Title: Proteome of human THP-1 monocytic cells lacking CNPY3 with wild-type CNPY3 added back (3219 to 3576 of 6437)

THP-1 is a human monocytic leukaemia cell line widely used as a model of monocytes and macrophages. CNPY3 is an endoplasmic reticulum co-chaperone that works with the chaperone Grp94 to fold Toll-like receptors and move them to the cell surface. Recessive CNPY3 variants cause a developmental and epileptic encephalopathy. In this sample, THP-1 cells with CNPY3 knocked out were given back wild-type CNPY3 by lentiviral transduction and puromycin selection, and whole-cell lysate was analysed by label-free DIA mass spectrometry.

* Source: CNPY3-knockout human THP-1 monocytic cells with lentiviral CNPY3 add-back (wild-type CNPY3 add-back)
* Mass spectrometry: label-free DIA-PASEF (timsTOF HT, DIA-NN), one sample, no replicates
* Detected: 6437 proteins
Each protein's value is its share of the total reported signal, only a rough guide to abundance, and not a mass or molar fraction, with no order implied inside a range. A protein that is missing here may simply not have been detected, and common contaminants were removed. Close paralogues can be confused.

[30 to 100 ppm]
ABCB7 (Iron-sulfur clusters transporter ABCB7, mitochondrial); ABCD1 (ATP-binding cassette sub-family D member 1); ABHD12 (Lysophosphatidylserine lipase ABHD12); ACADSB (Short/branched chain specific acyl-CoA dehydrogenase, mitochondrial); ACAP2 (Arf-GAP with coiled-coil, ANK repeat and PH domain-containing protein 2); ACO1 (Cytoplasmic aconitate hydratase); ACOT13 (Acyl-coenzyme A thioesterase 13); ACYP1 (Acylphosphatase-1); ADD2 (Beta-adducin); AGT (Angiotensinogen); AGTRAP (Type-1 angiotensin II receptor-associated protein); AKAP8L (A-kinase anchor protein 8-like); ALDH3B1 (Aldehyde dehydrogenase family 3 member B1); ALG2 (Alpha-1,3/1,6-mannosyltransferase ALG2); ALG5 (Dolichyl-phosphate beta-glucosyltransferase).
ANKHD1 (Ankyrin repeat and KH domain-containing protein 1); AP1S1 (AP-1 complex subunit sigma-1A); APIP (Methylthioribulose-1-phosphate dehydratase); APLP2 (Amyloid beta precursor like protein 2); APOO (MICOS complex subunit MIC26); ARFGAP3 (ADP-ribosylation factor GTPase-activating protein 3); ARID1B (AT-rich interactive domain-containing protein 1B); ARIH1 (E3 ubiquitin-protein ligase ARIH1); ARMC10 (Armadillo repeat-containing protein 10); ARMC8 (Armadillo repeat-containing protein 8); ARMT1 (Damage-control phosphatase ARMT1); ATG13 (Autophagy-related protein 13); ATP2A2 (Sarcoplasmic/endoplasmic reticulum calcium ATPase 2); ATP2A3 (Sarcoplasmic/endoplasmic reticulum calcium ATPase 3); AVEN (Cell death regulator Aven).
BCL2L13 (Bcl-2-like protein 13); BCL7C (B-cell CLL/lymphoma 7 protein family member C); BLOC1S4 (Biogenesis of lysosome-related organelles complex 1 subunit 4); BLOC1S5 (Biogenesis of lysosome-related organelles complex 1 subunit 5); BMI1 (Polycomb complex protein BMI-1); BPTF (Nucleosome-remodeling factor subunit BPTF); BRD1 (Bromodomain-containing protein 1); BRD2 (Bromodomain-containing protein 2); BRMS1 (Breast cancer metastasis-suppressor 1); BTAF1 (TATA-binding protein-associated factor 172); C8orf33 (UPF0488 protein C8orf33); C9orf40 (Uncharacterized protein C9orf40); CAAP1 (Caspase activity and apoptosis inhibitor 1); CARS2 (Probable cysteine--tRNA ligase, mitochondrial); CASP8 (Caspase-8).
CBX4 (E3 SUMO-protein ligase CBX4); CCDC134 (Coiled-coil domain-containing protein 134); CCDC9 (Coiled-coil domain-containing protein 9); CCDC93 (Coiled-coil domain-containing protein 93); CCNB1 (G2/mitotic-specific cyclin-B1); CDC27 (Cell division cycle protein 27 homolog); CDIPT (CDP-diacylglycerol--inositol 3-phosphatidyltransferase); CDK7 (Cyclin-dependent kinase 7); CDKN2AIPNL (CDKN2AIP N-terminal-like protein); CHAF1A (Chromatin assembly factor 1 subunit A); CHD1 (Chromodomain-helicase-DNA-binding protein 1); CHD2 (Chromodomain-helicase-DNA-binding protein 2); CHD8 (Chromodomain-helicase-DNA-binding protein 8); CHP1 (Calcineurin B homologous protein 1); CHRAC1 (Chromatin accessibility complex protein 1).
CLASP1 (CLIP-associating protein 1); CLIC4 (Chloride intracellular channel protein 4); CLPB (Mitochondrial disaggregase); COA6 (Cytochrome c oxidase assembly factor 6 homolog); COG2 (Conserved oligomeric Golgi complex subunit 2); COG5 (Conserved oligomeric Golgi complex subunit 5); COMMD7 (COMM domain-containing protein 7); COQ9 (Ubiquinone biosynthesis protein COQ9, mitochondrial); COX20 (Cytochrome c oxidase assembly protein COX20, mitochondrial); CRYBG1 (Beta/gamma crystallin domain-containing protein 1); CTDP1 (RNA polymerase II subunit A C-terminal domain phosphatase); CUTC (Copper homeostasis protein cutC homolog); CYB5A (Cytochrome b5); CYB5R1 (NADH-cytochrome b5 reductase 1); DDX49 (Probable ATP-dependent RNA helicase DDX49).
DENND4A (C-myc promoter-binding protein); DHPS (Deoxyhypusine synthase); DHX8 (ATP-dependent RNA helicase DHX8); DIS3L2 (DIS3-like exonuclease 2); DLGAP4 (Disks large-associated protein 4); DNAJC17 (DnaJ homolog subfamily C member 17); DNAJC5 (DnaJ homolog subfamily C member 5); DPP9 (Dipeptidyl peptidase 9); DUS2 (tRNA-dihydrouridine(20) synthase [NAD(P)+]-like); EEFSEC (Selenocysteine-specific elongation factor); EFL1 (Elongation factor-like GTPase 1); EHMT2 (Histone-lysine N-methyltransferase EHMT2); EML3 (Echinoderm microtubule-associated protein-like 3); ENPP4 (Bis(5'-adenosyl)-triphosphatase ENPP4); EPB41L3 (Band 4.1-like protein 3).
EPS15L1 (Epidermal growth factor receptor substrate 15-like 1); ERBIN (Erbin); ERCC3 (General transcription and DNA repair factor IIH helicase/translocase subunit XPB); ETFDH (Electron transfer flavoprotein-ubiquinone oxidoreductase, mitochondrial); EXOC4 (Exocyst complex component 4); EXOC7 (Exocyst complex component 7); EXOSC8 (Exosome complex component RRP43); FAM111A (Serine protease FAM111A); FAM120B (Constitutive coactivator of peroxisome proliferator-activated receptor gamma); FKBP15 (FK506-binding protein 15); FLOT1 (Flotillin-1); FUT4 (Alpha-(1,3)-fucosyltransferase 4); GALK2 (N-acetylgalactosamine kinase); GBF1 (Golgi-specific brefeldin A-resistance guanine nucleotide exchange factor 1); GCFC2 (Intron Large complex component GCFC2).
GEMIN4 (Gem-associated protein 4); GID8 (Glucose-induced degradation protein 8 homolog); GIT2 (ARF GTPase-activating protein GIT2); GLIPR2 (Golgi-associated plant pathogenesis-related protein 1); GOLGA7 (Golgin subfamily A member 7); GRSF1 (G-rich sequence factor 1); GSDMD (Gasdermin-D); GSE1 (Genetic suppressor element 1); GSTZ1 (Maleylacetoacetate isomerase); GTF3C4 (General transcription factor 3C polypeptide 4); HAUS4 (HAUS augmin-like complex subunit 4); HAUS5 (HAUS augmin-like complex subunit 5); HELLS (Lymphoid-specific helicase); HMG20A (High mobility group protein 20A); HMG20B (SWI/SNF-related matrix-associated actin-dependent regulator of chromatin subfamily E member 1-related).
HMGN4 (High mobility group nucleosome-binding domain-containing protein 4); HOMER3 (Homer protein homolog 3); HOXA10 (Homeobox protein Hox-A10); HSF1 (Heat shock factor protein 1); HTATIP2 (Protein HTATIP2); HTRA2 (Serine protease HTRA2, mitochondrial); HYI (Putative hydroxypyruvate isomerase); IBA57 (Iron-sulfur cluster assembly factor IBA57, mitochondrial); IKBIP (Inhibitor of nuclear factor kappa-B kinase-interacting protein); IKBKB (Inhibitor of nuclear factor kappa-B kinase subunit beta); IKBKG (NF-kappa-B essential modulator); IL1RAP (Interleukin-1 receptor accessory protein); INF2 (Inverted formin-2); INTS3 (Integrator complex subunit 3); INTS9 (Integrator complex subunit 9).
IQGAP3 (Ras GTPase-activating-like protein IQGAP3); IRAG2 (Inositol 1,4,5-triphosphate receptor associated 2); IRAK4 (Interleukin-1 receptor-associated kinase 4); ISCU (Iron-sulfur cluster assembly enzyme ISCU); JAK1 (Tyrosine-protein kinase JAK1); KDSR (3-ketodihydrosphingosine reductase); KIF20B (Kinesin-like protein KIF20B); KLC4 (Kinesin light chain 4); KLHDC4 (Kelch domain-containing protein 4); KMT2D (Histone-lysine N-methyltransferase 2D); LACTB (Serine beta-lactamase-like protein LACTB, mitochondrial); LCLAT1 (Lysocardiolipin acyltransferase 1); LGALS3BP (Galectin-3-binding protein); LPP (Lipoma-preferred partner); LRBA (Lipopolysaccharide-responsive and beige-like anchor protein).
LRCH4 (Leucine-rich repeat and calponin homology domain-containing protein 4); LRRC8D (Volume-regulated anion channel subunit LRRC8D); LYSMD2 (LysM and putative peptidoglycan-binding domain-containing protein 2); LYZ (Lysozyme C); MAEA (E3 ubiquitin-protein transferase MAEA); MAGED2 (Melanoma-associated antigen D2); MAP7D3 (MAP7 domain-containing protein 3); MAPK9 (Mitogen-activated protein kinase 9); MBOAT7 (Membrane-bound acylglycerophosphatidylinositol O-acyltransferase MBOAT7); MCM3AP (Germinal-center associated nuclear protein); MECR (Enoyl-[acyl-carrier-protein] reductase, mitochondrial); MED18 (Mediator of RNA polymerase II transcription subunit 18); METTL2B (tRNA N(3)-cytidine methyltransferase METTL2B); METTL3 (N(6)-adenosine-methyltransferase catalytic subunit METTL3); METTL5 (rRNA N(6)-adenosine-methyltransferase METTL5).
MFN2 (Mitofusin-2); MGAT1 (Alpha-1,3-mannosyl-glycoprotein 2-beta-N-acetylglucosaminyltransferase); MIPEP (Mitochondrial intermediate peptidase); MKRN2 (E3 ubiquitin-protein ligase makorin-2); MLH1 (DNA mismatch repair protein Mlh1); MPC1 (Mitochondrial pyruvate carrier 1); MRFAP1 (MORF4 family-associated protein 1); MRI1 (Methylthioribose-1-phosphate isomerase); MRPL14 (Large ribosomal subunit protein uL14m); MRPL20 (Large ribosomal subunit protein bL20m); MRPS30 (Large ribosomal subunit protein mL65); MSTO1 (Protein misato homolog 1); MT-ND1 (NADH-ubiquinone oxidoreductase chain 1); MT2A/MT1E/MT1G/… (Metallothionein-2); MTM1 (Myotubularin).
MTMR9 (Myotubularin-related protein 9); MTR (Methionine synthase); MVK (Mevalonate kinase); MYCBP2 (E3 ubiquitin-protein ligase MYCBP2); MYL6B (Myosin light chain 6B); MYO9B (Unconventional myosin-IXb); NACC1 (Nucleus accumbens-associated protein 1); NADSYN1 (Glutamine-dependent NAD(+) synthetase); NARS2 (Asparaginyl-tRNA synthetase); NCAPD3 (Condensin-2 complex subunit D3); NCBP3 (Nuclear cap-binding protein subunit 3); NCDN (Neurochondrin); NECTIN2 (Nectin-2); NFIC (Nuclear factor 1 C-type); NFU1 (NFU1 iron-sulfur cluster scaffold homolog, mitochondrial).
NFYB (Nuclear transcription factor Y subunit beta); NIBAN1 (Protein Niban 1); NOSIP (Nitric oxide synthase-interacting protein); NUDT16L1 (Tudor-interacting repair regulator protein); NUSAP1 (Nucleolar and spindle-associated protein 1); OCRL (Inositol polyphosphate 5-phosphatase OCRL); ORC5 (Origin recognition complex subunit 5); OTULIN (Ubiquitin thioesterase otulin); PCCA (Propionyl-CoA carboxylase alpha chain, mitochondrial); PCF11 (Pre-mRNA cleavage complex 2 protein Pcf11); PCTP (Phosphatidylcholine transfer protein); PDE6D (Retinal rod rhodopsin-sensitive cGMP 3',5'-cyclic phosphodiesterase subunit delta); PDRG1 (p53 and DNA damage-regulated protein 1); PHC3 (Polyhomeotic-like protein 3); PHF23 (PHD finger protein 23).
PHPT1 (14 kDa phosphohistidine phosphatase); PITHD1 (PITH domain-containing protein 1); PITRM1 (Presequence protease, mitochondrial); PLAUR (Urokinase plasminogen activator surface receptor); PLIN2 (Perilipin-2); PLXNB2 (Plexin-B2); PLXND1 (Plexin-D1); PMF1 (Polyamine-modulated factor 1); POLR2D (DNA-directed RNA polymerase II subunit RPB4); POLR2G (DNA-directed RNA polymerase II subunit RPB7); POLR2M (DNA-directed RNA polymerase II subunit GRINL1A); POLR3F (DNA-directed RNA polymerase III subunit RPC6); POP4 (Ribonuclease P protein subunit p29); PPM1A (Protein phosphatase 1A); PPM1B (Protein phosphatase 1B).
PPP1R2 (Protein phosphatase inhibitor 2); PPP2R5E (Serine/threonine-protein phosphatase 2A 56 kDa regulatory subunit epsilon isoform); PQBP1 (Polyglutamine-binding protein 1); PRC1 (Protein regulator of cytokinesis 1); PRIM1 (DNA primase small subunit); PRKRA (Interferon-inducible double-stranded RNA-dependent protein kinase activator A); PRMT3 (Protein arginine N-methyltransferase 3); PTDSS1 (Phosphatidylserine synthase 1); PTK7 (Inactive tyrosine-protein kinase 7); PTPMT1 (Phosphatidylglycerophosphatase and protein-tyrosine phosphatase 1); PTPRA (Receptor-type tyrosine-protein phosphatase alpha); PUM2 (Pumilio homolog 2); PWP1 (Periodic tryptophan protein 1 homolog); RAC3 (Ras-related C3 botulinum toxin substrate 3); RANBP10 (Ran-binding protein 10).
RANBP9 (Ran-binding protein 9); RARS2 (Probable arginine--tRNA ligase, mitochondrial); RASA1 (Ras GTPase-activating protein 1); RASA3 (Ras GTPase-activating protein 3); RBMS1 (RNA-binding motif, single-stranded-interacting protein 1); RCC1L (RCC1-like G exchanging factor-like protein); RELA (Transcription factor p65); RETREG3 (Reticulophagy regulator 3); RFX5 (DNA-binding protein RFX5); RIDA (2-iminobutanoate/2-iminopropanoate deaminase); RMND1 (Required for meiotic nuclear division protein 1 homolog); RNF114 (E3 ubiquitin-protein ligase RNF114); RNF31 (E3 ubiquitin-protein ligase RNF31); RPS19BP1 (Active regulator of SIRT1); RPTOR (Regulatory-associated protein of mTOR).
RPUSD3 (Mitochondrial mRNA pseudouridine synthase RPUSD3); RRP8 (Ribosomal RNA-processing protein 8); RXRB (Retinoic acid receptor RXR-beta); S100P (Protein S100-P); SAP130 (Histone deacetylase complex subunit SAP130); SASH3 (SAM and SH3 domain-containing protein 3); SBNO1 (Protein strawberry notch homolog 1); SCYL1 (N-terminal kinase-like protein); SDAD1 (Protein SDA1 homolog); SDC2 (Syndecan-2); SEC24A (Protein transport protein Sec24A); SEPSECS (O-phosphoseryl-tRNA(Sec) selenium transferase); SEPTIN8 (Septin-8); SERPINB10 (Serpin B10); SETD7 (Histone-lysine N-methyltransferase SETD7).
SGF29 (SAGA-associated factor 29); SHTN1 (Shootin-1); SKAP2 (Src kinase-associated phosphoprotein 2); SLC25A15 (Mitochondrial ornithine transporter 1); SLFN11 (Schlafen family member 11); SMARCD1 (SWI/SNF-related matrix-associated actin-dependent regulator of chromatin subfamily D member 1); SNUPN (Snurportin-1); SPAG5 (Sperm-associated antigen 5); SPAG9 (C-Jun-amino-terminal kinase-interacting protein 4); SPARC (SPARC); SPAST (Spastin); SPC25 (Kinetochore protein Spc25); SPNS1 (Protein spinster homolog 1); SPOUT1 (28S rRNA (uridine-N(3))-methyltransferase); SRCAP (Helicase SRCAP).
SRGAP2 (SLIT-ROBO Rho GTPase-activating protein 2); SRP19 (Signal recognition particle 19 kDa protein); SRPK2 (SRSF protein kinase 2); STAG1 (Cohesin subunit SA-1); STAM2 (Signal transducing adapter molecule 2); STAT5B (Signal transducer and activator of transcription 5B); STAU1 (Double-stranded RNA-binding protein Staufen homolog 1); STRBP (Spermatid perinuclear RNA-binding protein); STX12 (Syntaxin-12); STX8 (Syntaxin-8); SUMF1 (Formylglycine-generating enzyme); SWAP70 (Switch-associated protein 70); SYNPO2 (Synaptopodin-2); SYT10 (Synaptotagmin-10); TAP1 (Antigen peptide transporter 1).
TATDN1 (Deoxyribonuclease TATDN1); TBC1D13 (TBC1 domain family member 13); TBC1D5 (TBC1 domain family member 5); TBCD (Tubulin-specific chaperone D); TDP1 (Tyrosyl-DNA phosphodiesterase 1); TELO2 (Telomere length regulation protein TEL2 homolog); TEX264 (Testis-expressed protein 264); TFAP4 (Transcription factor AP-4); TGM2 (Protein-glutamine gamma-glutamyltransferase 2); THG1L (Probable tRNA(His) guanylyltransferase); TMA16 (Translation machinery-associated protein 16); TMBIM6 (Bax inhibitor 1); TMED1 (Transmembrane emp24 domain-containing protein 1); TMEM11 (Transmembrane protein 11, mitochondrial); TMEM205 (Transmembrane protein 205).
TMEM245 (Transmembrane protein 245); TMX4 (Thioredoxin-related transmembrane protein 4); TNFAIP8 (Tumor necrosis factor alpha-induced protein 8); TOR1A (Torsin-1A); TRABD (TraB domain-containing protein); TRAPPC13 (Trafficking protein particle complex subunit 13); TRAPPC5 (Trafficking protein particle complex subunit 5); TRIM24 (Transcription intermediary factor 1-alpha); TRIP4 (Activating signal cointegrator 1); TRPV2 (Transient receptor potential cation channel subfamily V member 2); TRRAP (Transformation/transcription domain-associated protein); TTC4 (Tetratricopeptide repeat protein 4); TTI1 (TELO2-interacting protein 1 homolog); TTI2 (TELO2-interacting protein 2); TXNL4A (Thioredoxin-like protein 4A).
UAP1L1 (UDP-N-acetylhexosamine pyrophosphorylase-like protein 1); UBAC2 (Ubiquitin-associated domain-containing protein 2); UBE2L6 (Ubiquitin/ISG15-conjugating enzyme E2 L6); UBE3A (Ubiquitin-protein ligase E3A); UBR5 (E3 ubiquitin-protein ligase UBR5); URB2 (Unhealthy ribosome biogenesis protein 2 homolog); USP3 (Ubiquitin carboxyl-terminal hydrolase 3); USP36 (Ubiquitin carboxyl-terminal hydrolase 36); USP48 (Ubiquitin carboxyl-terminal hydrolase 48); UTP11 (Probable U3 small nucleolar RNA-associated protein 11); UTP6 (U3 small nucleolar RNA-associated protein 6 homolog); VKORC1L1 (Vitamin K epoxide reductase complex subunit 1-like protein 1); VPS37A (Vacuolar protein sorting-associated protein 37A); VTI1B (Vesicle transport through interaction with t-SNAREs homolog 1B); WAC (WW domain-containing adapter protein with coiled-coil).
WAPL (Wings apart-like protein homolog); WARS2 (Tryptophan--tRNA ligase, mitochondrial); WASH6P (WAS protein family homolog 6); WASHC2A/WASHC2C (WASH complex subunit 2A); WDFY4 (WD repeat- and FYVE domain-containing protein 4); WDR4 (tRNA (guanine-N(7)-)-methyltransferase non-catalytic subunit WDR4); WDR6 (tRNA (34-2'-O)-methyltransferase regulator WDR6); WIPI2 (WD repeat domain phosphoinositide-interacting protein 2); YTHDC2 (3'-5' RNA helicase YTHDC2); ZC3H18 (Zinc finger CCCH domain-containing protein 18); ZCCHC3 (Zinc finger CCHC domain-containing protein 3); ZMYM4 (Zinc finger MYM-type protein 4); ZNF346 (Zinc finger protein 346).